== Prolylalanine ==

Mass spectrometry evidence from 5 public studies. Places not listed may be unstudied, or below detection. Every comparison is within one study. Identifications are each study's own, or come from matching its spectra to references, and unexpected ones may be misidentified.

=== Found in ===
- skeletal muscle (Bos taurus) — 1 study
- feces (Homo sapiens) — 1 study
- proximal small intestine contents (Mus musculus) — 1 study
- mid small intestine contents (Mus musculus) — 1 study
- distal small intestine contents (Mus musculus) — 1 study
- rumen fluid (Ovis aries) — 1 study
- hippocampus (Rattus norvegicus) — 1 study

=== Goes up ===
- amoxicillin vs vehicle [luminal contents of the cecum of C57BL/6 mice]: 3.1× (n=6)
- amoxicillin vs vehicle [luminal contents of the colon of C57BL/6 mice]: 2.9× (n=5)

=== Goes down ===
- amoxicillin vs vehicle [luminal contents of the distal small intestine of C57BL/6 mice]: 2.6× (n=6)